# NCU01367, Small nucleolar ribonucleoprotein complex subunit, Neurospora crassa

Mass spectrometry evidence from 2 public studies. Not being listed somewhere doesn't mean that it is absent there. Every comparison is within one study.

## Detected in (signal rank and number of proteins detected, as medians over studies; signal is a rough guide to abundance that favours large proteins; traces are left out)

* mycelium: no. 1900 of 3600 (1 study)
* conidia: no. 1900 of 3600 (1 study)
* cultured cells: no. 2000 of 3600 (1 study)